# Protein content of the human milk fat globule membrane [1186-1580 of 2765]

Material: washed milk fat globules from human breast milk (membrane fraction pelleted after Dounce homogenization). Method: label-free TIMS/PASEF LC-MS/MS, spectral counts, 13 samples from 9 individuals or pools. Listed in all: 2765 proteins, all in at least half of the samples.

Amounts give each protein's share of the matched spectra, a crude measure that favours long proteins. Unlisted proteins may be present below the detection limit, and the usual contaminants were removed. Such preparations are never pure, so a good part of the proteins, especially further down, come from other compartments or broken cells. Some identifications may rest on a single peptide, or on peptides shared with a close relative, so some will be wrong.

LY96: 0.015%, usual location: secreted and extracellular space; C11orf52: 0.015%, detected in 12 of 13; ZW10: 0.015%, usual location: cytoplasm and endoplasmic reticulum; GOT1: 0.015%, detected in 12 of 13, usual location: cytoplasm; GSTT1: 0.015%, detected in 10 of 13, usual location: cytoplasm; EIF2B1: 0.015%, usual location: cytoplasm and cytosol; ASPA: 0.015%, detected in 11 of 13, usual location: cytoplasm and nucleus; CSNK2A1: 0.015%, usual location: nucleus; USP24: 0.015%, detected in 11 of 13; LRRC57: 0.015%, detected in 12 of 13, usual location: membrane; ZNRF2: 0.015%, usual location: endosome membrane and lysosome; TXNDC12: 0.015%, detected in 12 of 13, usual location: endoplasmic reticulum; EMC2: 0.015%, usual location: endoplasmic reticulum.
DYNC1LI1: 0.015%, usual location: cytoplasm and chromosome; SLC39A7: 0.015%, usual location: endoplasmic reticulum and Golgi; PTHLH: 0.015%, usual location: secreted and cytoplasm; SLC25A11: 0.015%, usual location: mitochondrion; TEX264: 0.015%, usual location: endoplasmic reticulum and cytoplasmic vesicle; S100A9: 0.015%, detected in 11 of 13, usual location: secreted and cytoplasm; SLC33A1: 0.015%, detected in 12 of 13, usual location: endoplasmic reticulum; TAPBP: 0.015%, usual location: endoplasmic reticulum; PSMB2: 0.015%, detected in 12 of 13, usual location: cytoplasm and nucleus; MPST: 0.015%, usual location: cytoplasm and mitochondrion; TTC39B: 0.015%; PGRMC2: 0.015%, usual location: membrane and nucleus; PTP4A2: 0.015%, usual location: cell membrane and early endosome.
EEF1E1: 0.015%, usual location: cytoplasm and cytosol; SLC1A3: 0.014%, detected in 11 of 13, usual location: cell membrane; LASP1: 0.014%, usual location: cytoplasm and cell cortex; IPO7: 0.014%, detected in 12 of 13, usual location: cytoplasm and nucleus; RAB11B: 0.014%, detected in 10 of 13, usual location: recycling endosome membrane and cytoplasmic vesicle; SELENOM: 0.014%, usual location: cytoplasm and perinuclear region; RPL35: 0.014%, usual location: cytoplasm; TOR1AIP2: 0.014%, usual location: endoplasmic reticulum and nucleus; CHMP3: 0.014%, detected in 12 of 13, usual location: cytoplasm and cytosol; CRIP2: 0.014%; ARFIP1: 0.014%, usual location: Golgi; RPS26: 0.014%, usual location: cytoplasm and cytosol; SNX2: 0.014%, usual location: early endosome membrane and cell projection.
RAB23: 0.014%, usual location: cell membrane and cytoplasm; RNF213: 0.014%, detected in 11 of 13, usual location: cytoplasm and cytosol; RHEB: 0.014%, usual location: endomembrane system and lysosome; BPNT1: 0.014%; MTAP: 0.014%, usual location: cytoplasm and nucleus; PITPNA: 0.014%, detected in 12 of 13, usual location: cytoplasm and nucleus; EIF4G2: 0.014%; PRKCB: 0.014%, detected in 12 of 13, usual location: cytoplasm and nucleus; PTGES3: 0.014%, usual location: cytoplasm; GLRX3: 0.014%, usual location: cytoplasm and cytosol; DYNLT1: 0.014%, usual location: Golgi and cytoplasm; EBP: 0.014%, detected in 7 of 13, usual location: endoplasmic reticulum and nucleus; ABCE1: 0.014%, usual location: cytoplasm and mitochondrion.
G3BP2: 0.014%, detected in 12 of 13, usual location: cytoplasm and stress granule; C18orf32: 0.014%, detected in 11 of 13, usual location: endoplasmic reticulum and lipid droplet; SERPINB1: 0.014%, usual location: secreted and cytoplasm; NCALD: 0.014%; PCBP2: 0.014%, usual location: nucleus and cytoplasm; UNC93B1: 0.014%, usual location: endoplasmic reticulum and endosome; SHTN1: 0.014%, usual location: perikaryon and cell projection; RPS14: 0.014%, usual location: cytoplasm and nucleus; HID1: 0.014%, detected in 9 of 13, usual location: cytoplasm and Golgi; OSBPL10: 0.014%, usual location: cytoplasm and cytoskeleton; MAPK1: 0.014%, usual location: cytoplasm and cytoskeleton; NFXL1: 0.014%, usual location: membrane; RPL19: 0.014%, usual location: cytoplasm.
PREP: 0.014%, usual location: cytoplasm; RPL22: 0.014%, usual location: cytoplasm; RPL18A: 0.014%, detected in 12 of 13, usual location: cytoplasm; COPS7A: 0.014%, usual location: cytoplasm and nucleus; HMGCL: 0.014%, detected in 12 of 13, usual location: mitochondrion and peroxisome; PRRC1: 0.014%, usual location: Golgi and cytoplasm; RPL27: 0.014%, usual location: cytoplasm and cytosol; ASL: 0.014%; PPM1A: 0.014%, usual location: nucleus and cytoplasm; CACYBP: 0.014%, usual location: nucleus and cytoplasm; PTPN6: 0.014%, usual location: cytoplasm and nucleus; DHRS4: 0.014%, usual location: peroxisome and nucleus; PABPC4: 0.013%, usual location: cytoplasm.
ITFG1: 0.013%, usual location: secreted and membrane; ANGPTL4: 0.013%, detected in 12 of 13, usual location: secreted and extracellular space; LPIN1: 0.013%, usual location: cytoplasm and cytosol; DDB1: 0.013%, detected in 12 of 13, usual location: cytoplasm and nucleus; PBDC1: 0.013%; MIF: 0.013%, usual location: secreted and cytoplasm; LARP1: 0.013%, usual location: cytoplasm and cytoplasmic granule; TMEM222: 0.013%, usual location: membrane and cell projection; BIN1: 0.013%, usual location: nucleus and cytoplasm; TLR5: 0.013%, detected in 9 of 13, usual location: cell membrane; PEF1: 0.013%, usual location: cytoplasm and endoplasmic reticulum; FSCN1: 0.013%, detected in 10 of 13, usual location: cytoplasm and cytosol; FH: 0.013%, detected in 12 of 13, usual location: mitochondrion and cytoplasm.
MGST2: 0.013%, detected in 12 of 13, usual location: endoplasmic reticulum and microsome membrane; MAPRE2: 0.013%, usual location: cytoplasm and cytoskeleton; NDUFS3: 0.013%, detected in 12 of 13, usual location: mitochondrion; PSMA3: 0.013%, detected in 12 of 13, usual location: cytoplasm and nucleus; RTN3: 0.013%, detected in 12 of 13, usual location: endoplasmic reticulum and Golgi; RPL32: 0.013%, usual location: cytoplasm; IMPACT: 0.013%, usual location: cytoplasm; ELMO3: 0.013%, detected in 12 of 13, usual location: cytoplasm; PTBP3: 0.013%; DDAH1: 0.013%, detected in 12 of 13; TAP2: 0.013%, usual location: endoplasmic reticulum; GLRX: 0.013%, usual location: cytoplasm; DNAJC10: 0.013%, usual location: endoplasmic reticulum.
EIF2B4: 0.013%, detected in 12 of 13, usual location: cytoplasm and cytosol; AKT1: 0.013%, usual location: cytoplasm and nucleus; EIF2B3: 0.013%, detected in 12 of 13, usual location: cytoplasm and cytosol; TF: 0.013%, detected in 11 of 13, usual location: secreted; PLSCR4: 0.013%, usual location: cell membrane and nucleus; CARHSP1: 0.013%, detected in 12 of 13, usual location: cytoplasm and p-body; EMC8: 0.013%, usual location: endoplasmic reticulum; SPART: 0.013%, usual location: cytoplasm and midbody; PACSIN2: 0.013%, usual location: cytoplasm and cytoskeleton; EIF3K: 0.013%, usual location: nucleus and cytoplasm; TMX2: 0.013%, usual location: endoplasmic reticulum and mitochondrion; SCYL1: 0.013%, usual location: cytoplasm and cytoskeleton; LAMP2: 0.013%, usual location: lysosome and endosome membrane.
GSTP1: 0.013%, detected in 12 of 13, usual location: cytoplasm and mitochondrion; SLC30A2: 0.013%, detected in 12 of 13, usual location: cytoplasmic vesicle and secretory vesicle membrane; HEBP2: 0.013%, usual location: cytoplasm and mitochondrion; S100A14: 0.013%, usual location: cytoplasm; TWF1: 0.013%, usual location: cytoplasm and cytoskeleton; NDUFB9: 0.013%, usual location: mitochondrion; CSE1L: 0.013%, usual location: cytoplasm and nucleus; RUSF1: 0.013%, usual location: membrane; EIF5: 0.013%, usual location: cytoplasm; SWAP70: 0.013%, usual location: cytoplasm and cell membrane; DLD: 0.013%, detected in 11 of 13, usual location: mitochondrion and nucleus; ECHS1: 0.013%, detected in 12 of 13, usual location: mitochondrion; MVD: 0.013%, detected in 12 of 13, usual location: cytoplasm.
GUK1: 0.013%, usual location: photoreceptor inner segment and cytoplasm; AIF1L: 0.013%, detected in 10 of 13, usual location: cytoplasm and cytoskeleton; MYO5C: 0.013%, detected in 12 of 13; PIP4K2B: 0.013%, usual location: endoplasmic reticulum and cell membrane; TAGLN2: 0.013%; PTTG1IP: 0.013%, detected in 12 of 13, usual location: membrane and cytoplasm; SLC50A1: 0.013%, usual location: Golgi and cell membrane; PTDSS1: 0.013%, usual location: endoplasmic reticulum; CBR1: 0.013%, detected in 12 of 13, usual location: cytoplasm; BST2: 0.013%, usual location: Golgi and cell membrane; ATP6V1C1: 0.013%, detected in 12 of 13, usual location: cytoplasmic vesicle and secretory vesicle; TUFM: 0.013%, detected in 12 of 13, usual location: mitochondrion; ARAF: 0.013%.
CTDSP1: 0.013%, usual location: nucleus; CYB5R3: 0.013%, detected in 10 of 13, usual location: endoplasmic reticulum and mitochondrion; RNF141: 0.012%, usual location: membrane; ARMT1: 0.012%; STEAP2: 0.012%, usual location: endosome membrane and cell membrane; SPCS3: 0.012%, usual location: endoplasmic reticulum; VTA1: 0.012%, usual location: cytoplasm and endosome membrane; RPL13A: 0.012%, usual location: cytoplasm; EXOC1: 0.012%, usual location: midbody and midbody ring; STX18: 0.012%, usual location: endoplasmic reticulum and Golgi; SERBP1: 0.012%, usual location: cytoplasm and nucleus; OS9: 0.012%, usual location: endoplasmic reticulum; SPTLC1: 0.012%, usual location: endoplasmic reticulum.
DNAJB12: 0.012%, usual location: endoplasmic reticulum and nucleus; ARHGAP26: 0.012%, usual location: endosome membrane and cytoplasm; NENF: 0.012%, usual location: secreted and extracellular space; CD2AP: 0.012%, detected in 12 of 13, usual location: cytoplasm and cytoskeleton; NACA: 0.012%, usual location: cytoplasm and nucleus; DEGS1: 0.012%, usual location: mitochondrion and endoplasmic reticulum; PIP5K1A: 0.012%, usual location: cell membrane and cytoplasm; IDI1: 0.012%, detected in 12 of 13, usual location: peroxisome; C4A: 0.012%, detected in 10 of 13, usual location: secreted and synapse; EFHD1: 0.012%, usual location: mitochondrion; VIM: 0.012%, detected in 8 of 13, usual location: cytoplasm and cytoskeleton; ACTR10: 0.012%, usual location: cytoplasm and cytoskeleton; CSDE1: 0.012%, detected in 12 of 13, usual location: cytoplasm and stress granule.
MPZL1: 0.012%, usual location: membrane; CYRIB: 0.012%, usual location: membrane and mitochondrion; GLUL: 0.012%, detected in 10 of 13, usual location: cytoplasm and cytosol; KPNA6: 0.012%, detected in 11 of 13; ACTR1B: 0.012%, detected in 12 of 13, usual location: cytoplasm and cytoskeleton; TKFC: 0.012%; ALG12: 0.012%, usual location: endoplasmic reticulum; PIP4K2A: 0.012%, detected in 12 of 13, usual location: cell membrane and nucleus; XPNPEP1: 0.012%, usual location: cytoplasm and cytosol; ACOT8: 0.012%, detected in 10 of 13, usual location: peroxisome; KCNQ1: 0.012%, detected in 12 of 13, usual location: cell membrane and cytoplasmic vesicle membrane; APOC1: 0.012%, detected in 12 of 13, usual location: secreted; ARMH3: 0.012%, usual location: Golgi and cytoplasm.
TMEM68: 0.012%, usual location: endoplasmic reticulum; GNA14: 0.012%; HNMT: 0.012%, usual location: cytoplasm; STEAP3: 0.012%, detected in 11 of 13, usual location: endosome membrane; TBC1D15: 0.012%, usual location: cytoplasm; HSPA4: 0.012%, detected in 12 of 13, usual location: cytoplasm; SLC11A2: 0.012%, usual location: early endosome membrane and apical cell membrane; PURA: 0.012%, usual location: nucleus; NRAS: 0.012%, detected in 11 of 13, usual location: cell membrane and Golgi; GLOD4: 0.012%, usual location: mitochondrion; MUC15: 0.012%, detected in 9 of 13, usual location: cell membrane and secreted; GPD1L: 0.012%, usual location: cytoplasm; S100B: 0.012%, usual location: cytoplasm and nucleus.
PA2G4: 0.012%, detected in 12 of 13, usual location: cytoplasm and nucleus; RAP2C: 0.012%, usual location: cytoplasm and recycling endosome membrane; AHCY: 0.012%, detected in 11 of 13, usual location: cytoplasm and melanosome; SKIC3: 0.012%, detected in 12 of 13, usual location: cytoplasm and nucleus; PEX16: 0.012%, usual location: peroxisome; RPL38: 0.012%, detected in 11 of 13, usual location: cytoplasm; APEH: 0.012%, detected in 12 of 13, usual location: cytoplasm; ELOVL5: 0.012%, detected in 10 of 13, usual location: endoplasmic reticulum and cell projection; GOLGA7: 0.012%, detected in 12 of 13, usual location: Golgi; NAP1L4: 0.012%, usual location: nucleus and cytoplasm; COPZ1: 0.012%, usual location: cytoplasm and Golgi; DPP3: 0.012%, detected in 11 of 13, usual location: cytoplasm and cytosol; UBA6: 0.012%.
IGHA2: 0.012%, detected in 8 of 13, usual location: secreted and cell membrane; EPHX4: 0.012%, usual location: membrane; MROH1: 0.012%, detected in 10 of 13, usual location: lysosome; TMED5: 0.012%, usual location: endoplasmic reticulum and Golgi; IPO9: 0.012%, usual location: cytoplasm and nucleus; LHFPL2: 0.012%, detected in 12 of 13, usual location: membrane; REEP5: 0.012%, detected in 12 of 13, usual location: endoplasmic reticulum and sarcoplasmic reticulum membrane; CD74: 0.012%, detected in 12 of 13, usual location: cell membrane and endoplasmic reticulum; INPPL1: 0.012%, detected in 11 of 13, usual location: cytoplasm and cytosol; KIAA2013: 0.012%, detected in 12 of 13, usual location: membrane; ORMDL2: 0.012%, detected in 12 of 13, usual location: endoplasmic reticulum; ALAD: 0.012%, usual location: cytoplasm and cytosol; RHOC: 0.012%, detected in 11 of 13, usual location: cell membrane and cleavage furrow.
C11orf54: 0.011%, detected in 11 of 13, usual location: nucleus and cytoplasm; STOML2: 0.011%, detected in 12 of 13, usual location: cell membrane and mitochondrion; TMEM134: 0.011%, detected in 12 of 13, usual location: membrane and cytoplasm; PTPN11: 0.011%, usual location: cytoplasm and nucleus; FAS: 0.011%, usual location: cell membrane and membrane raft; FCHO2: 0.011%, detected in 12 of 13, usual location: membrane and clathrin-coated pit; TMED1: 0.011%, detected in 12 of 13, usual location: cell membrane and endoplasmic reticulum; CASP7: 0.011%, usual location: cytoplasm and cytosol; CDC42SE2: 0.011%, detected in 9 of 13, usual location: cytoplasm and cytoskeleton; RPL27A: 0.011%, usual location: cytoplasm; ITGB1: 0.011%, usual location: cell membrane and cell projection; SBDS: 0.011%, usual location: cytoplasm and nucleus; PMM2: 0.011%, usual location: cytoplasm.
FAR1: 0.011%, detected in 12 of 13, usual location: peroxisome; GARS1: 0.011%, usual location: cytoplasm and cell projection; RAD23B: 0.011%, usual location: nucleus and cytoplasm; STIP1: 0.011%, usual location: cytoplasm and nucleus; DYNLL2: 0.011%, detected in 12 of 13, usual location: cytoplasm and cytoskeleton; OXSR1: 0.011%, usual location: cytoplasm; ARL3: 0.011%, usual location: Golgi and cytoplasm; HARS1: 0.011%, detected in 12 of 13, usual location: cytoplasm; ALDH1L2: 0.011%, detected in 12 of 13, usual location: mitochondrion; H2AC4/H2AC25: 0.011%, detected in 10 of 13, usual location: nucleus and chromosome; RAB8B: 0.011%, usual location: cell membrane and cytoplasmic vesicle; APOOL: 0.011%, detected in 11 of 13, usual location: mitochondrion; HLA-H: 0.011%, detected in 9 of 13, usual location: cell membrane.
STK11: 0.011%, usual location: nucleus and cytoplasm; LGALS9: 0.011%, detected in 12 of 13, usual location: cytoplasm and nucleus; TXNRD1: 0.011%, usual location: cytoplasm and nucleus; COPS6: 0.011%, usual location: nucleus and cytoplasm; SKIC2: 0.011%, usual location: nucleus and cytoplasm; ELOC: 0.011%, usual location: nucleus; KIF13B: 0.011%, detected in 12 of 13, usual location: cytoplasm and cytoskeleton; SLC30A7: 0.011%, usual location: Golgi and cytoplasmic vesicle; FN1: 0.011%, detected in 9 of 13, usual location: secreted and extracellular space; UBL3: 0.011%, usual location: cell membrane; EXOC7: 0.011%, usual location: cytoplasm and cytosol; TPD52L2: 0.011%; IPO4: 0.011%, detected in 11 of 13, usual location: cytoplasm and nucleus.
SNX4: 0.011%, usual location: early endosome membrane; ALG11: 0.011%, detected in 12 of 13, usual location: endoplasmic reticulum; ALG6: 0.011%, usual location: endoplasmic reticulum; CLTA: 0.011%, usual location: cytoplasmic vesicle membrane and membrane; MAP2K1: 0.011%, usual location: cytoplasm and cytoskeleton; SNX3: 0.011%, detected in 12 of 13, usual location: early endosome and cytoplasmic vesicle; GSTZ1: 0.011%, usual location: cytoplasm; MAGT1: 0.011%, detected in 11 of 13, usual location: cell membrane and endoplasmic reticulum; BAG5: 0.011%; RPS6KA1: 0.011%, usual location: nucleus and cytoplasm; REPS1: 0.011%, usual location: membrane and clathrin-coated pit; BTN3A2: 0.011%, detected in 10 of 13, usual location: cell membrane; JAK2: 0.011%, detected in 12 of 13, usual location: endomembrane system and cytoplasm.
MANF: 0.011%, detected in 12 of 13, usual location: secreted and endoplasmic reticulum; EIF3J: 0.011%, detected in 11 of 13, usual location: cytoplasm; EIF6: 0.011%, usual location: cytoplasm and nucleus; SEC61B: 0.011%, usual location: endoplasmic reticulum; TBC1D9B: 0.011%, detected in 12 of 13, usual location: membrane; RRAGC/RRAGD: 0.011%, usual location: cytoplasm and nucleus; SH3GLB2: 0.011%, usual location: cytoplasm; MTMR1: 0.011%, usual location: cell membrane and cytoplasm; ABHD12: 0.011%, usual location: endoplasmic reticulum; NHERF2: 0.011%, detected in 11 of 13, usual location: endomembrane system and nucleus; PRXL2B: 0.011%, usual location: cytoplasm and cytosol; NDUFA13: 0.011%, detected in 10 of 13, usual location: mitochondrion and nucleus; MACROD1: 0.011%, usual location: nucleus.
RPL29: 0.011%, usual location: cytoplasm; EIF1AX: 0.011%, usual location: cytoplasm; CSNK1G1: 0.011%, detected in 12 of 13, usual location: cytoplasm; RPS23: 0.011%, usual location: cytoplasm and cytosol; AHCYL1/AHCYL2: 0.011%, usual location: endoplasmic reticulum and cytoplasm; KCNN4: 0.011%, usual location: cell membrane and cell projection; RABL3: 0.011%; CDC42SE1: 0.011%, usual location: cytoplasm and cytoskeleton; RAB27B: 0.011%, usual location: membrane and late endosome; MPC2: 0.011%, detected in 12 of 13, usual location: mitochondrion; CSNK2B: 0.011%, usual location: nucleus; ABI1: 0.011%, usual location: cytoplasm and nucleus; SCPEP1: 0.011%, detected in 12 of 13, usual location: secreted.
PIGK: 0.011%, usual location: endoplasmic reticulum; NDRG3: 0.01%, detected in 12 of 13; AGL: 0.01%, usual location: cytoplasm; MTCH2: 0.01%, detected in 10 of 13, usual location: mitochondrion; CERS2: 0.01%, usual location: endoplasmic reticulum; NECTIN4: 0.01%, detected in 11 of 13, usual location: cell membrane and cell junction; PPA2: 0.01%, detected in 12 of 13, usual location: mitochondrion; MTHFD1: 0.01%, detected in 11 of 13, usual location: cytoplasm; NDUFB10: 0.01%, detected in 12 of 13, usual location: mitochondrion; KRT18: 0.01%, usual location: nucleus and cytoplasm; RPS11: 0.01%, detected in 11 of 13, usual location: cytoplasm and nucleus; PCBD1: 0.01%, usual location: cytoplasm and nucleus; TMEM238: 0.01%, detected in 11 of 13, usual location: membrane.
HSPA9: 0.01%, detected in 10 of 13, usual location: mitochondrion and nucleus; GOSR2: 0.01%, detected in 11 of 13, usual location: Golgi and endoplasmic reticulum; SLC2A1: 0.01%, usual location: cell membrane and melanosome; NDUFA10: 0.01%, usual location: mitochondrion; PLSCR1: 0.01%, detected in 11 of 13, usual location: cell membrane and nucleus; PNPO: 0.01%, detected in 11 of 13; RPL23A: 0.01%, usual location: cytoplasm and nucleus; TTR: 0.01%, detected in 11 of 13, usual location: secreted and cytoplasm; MATN3: 0.01%, detected in 9 of 13, usual location: secreted; ANKFY1: 0.01%, detected in 11 of 13, usual location: cytoplasm and endosome membrane; GALNT3: 0.01%, usual location: Golgi; VWA5A: 0.01%; GPS1: 0.01%, usual location: cytoplasm and nucleus.
NHLRC2: 0.01%, usual location: cytoplasm and cytosol; SAA1: 0.01%, detected in 12 of 13, usual location: secreted; NUCB1: 0.01%, detected in 12 of 13, usual location: Golgi and cytoplasm; TTLL12: 0.01%, detected in 10 of 13, usual location: cytoplasm and midbody; ATP11B: 0.01%, usual location: recycling endosome membrane and early endosome; CAPG: 0.01%, usual location: nucleus and cytoplasm; EIF2B2: 0.01%, detected in 12 of 13, usual location: cytoplasm and cytosol; NPNT: 0.01%, detected in 12 of 13, usual location: secreted and extracellular space; MCOLN3: 0.01%, detected in 7 of 13, usual location: cell membrane and early endosome membrane; SCAMP1: 0.01%, usual location: Golgi and recycling endosome membrane; COX6B1: 0.01%, usual location: mitochondrion; ACADVL: 0.01%, detected in 11 of 13, usual location: mitochondrion; TLR6: 0.01%, usual location: cell membrane and cytoplasmic vesicle.
CCL28: 0.01%, detected in 11 of 13, usual location: secreted; KPNA4: 0.01%, usual location: cytoplasm and nucleus; KCTD3: 0.01%, usual location: cell membrane; MTX1: 0.0099%, usual location: membrane and mitochondrion; LBP: 0.0099%, detected in 9 of 13, usual location: secreted and cytoplasmic granule membrane; TPCN1: 0.0099%, detected in 11 of 13, usual location: lysosome and endosome membrane; PHLDA1: 0.0099%, usual location: cytoplasm and cytoplasmic vesicle; VDAC3: 0.0099%, usual location: mitochondrion and membrane; H2BC14: 0.0099%, detected in 7 of 13, usual location: nucleus and chromosome; SYVN1: 0.0099%, usual location: endoplasmic reticulum; PLAA: 0.0099%, detected in 11 of 13, usual location: nucleus and cytoplasm; PCCB: 0.0099%, detected in 12 of 13, usual location: mitochondrion; MYO5B: 0.0099%, detected in 10 of 13, usual location: cytoplasm.
NEDD4L: 0.0098%, detected in 12 of 13, usual location: cytoplasm and Golgi; CDC37: 0.0098%, usual location: cytoplasm; RALGAPA2: 0.0098%, usual location: cytoplasm; COPS5: 0.0098%, usual location: cytoplasm and cytosol; TAOK1: 0.0098%, usual location: cytoplasm; CD151: 0.0098%, detected in 11 of 13, usual location: cell membrane; PDLIM5: 0.0098%, usual location: postsynaptic density and presynapse; TMEM167A: 0.0098%, detected in 10 of 13, usual location: Golgi; ATP6V1D: 0.0098%, detected in 11 of 13, usual location: membrane and cytoplasmic vesicle; PARD6B: 0.0098%, usual location: cytoplasm and cell membrane; SEC24C: 0.0097%, usual location: cytoplasmic vesicle and copii-coated vesicle membrane; RO60: 0.0097%, usual location: cytoplasm; KRAS: 0.0097%, usual location: cell membrane and endomembrane system.
SPINT1: 0.0097%, usual location: secreted and cytoplasm; EXOC2: 0.0097%, detected in 10 of 13, usual location: midbody and midbody ring; BZW1: 0.0097%; ALDH16A1: 0.0097%, detected in 12 of 13; SHPK: 0.0097%, detected in 12 of 13, usual location: cytoplasm; ITGAV: 0.0097%, usual location: cell membrane and cell junction; SPINT2: 0.0096%, usual location: cell membrane and cytoplasm; STAU1: 0.0096%, usual location: cytoplasm and rough endoplasmic reticulum; STX12: 0.0096%, usual location: endosome membrane and Golgi; MGAT1: 0.0096%, usual location: Golgi and cytoplasm; LY6E: 0.0096%, usual location: cell membrane; SLC27A1: 0.0096%, detected in 12 of 13, usual location: cell membrane and endomembrane system; TM7SF2: 0.0096%, detected in 12 of 13, usual location: microsome membrane and endoplasmic reticulum.
PLCB3: 0.0095%, usual location: cytoplasm and membrane; UBA7: 0.0095%, detected in 12 of 13, usual location: cytoplasm and nucleus; RFFL: 0.0095%, usual location: cytoplasm and cytosol; CRYL1: 0.0095%, detected in 12 of 13, usual location: cytoplasm; ST13: 0.0095%, usual location: cytoplasm; PYGL: 0.0095%, detected in 10 of 13, usual location: cytoplasm and cytosol; AP2M1: 0.0095%, usual location: cell membrane and membrane; ABHD4: 0.0095%, detected in 10 of 13; PRKACA: 0.0095%, usual location: cytoplasm and cell membrane; APOC3: 0.0095%, detected in 11 of 13, usual location: secreted; LNPK: 0.0095%, detected in 12 of 13, usual location: endoplasmic reticulum; GIPC2: 0.0094%, detected in 11 of 13, usual location: cytoplasm; SORT1: 0.0094%, usual location: Golgi and endosome membrane.
ACAA2: 0.0094%, usual location: mitochondrion; CASP8: 0.0094%, usual location: cytoplasm and nucleus; DNAJB9: 0.0094%, detected in 11 of 13, usual location: endoplasmic reticulum; FIBP: 0.0094%, usual location: nucleus and endomembrane system; SLC25A10: 0.0094%, detected in 12 of 13, usual location: mitochondrion.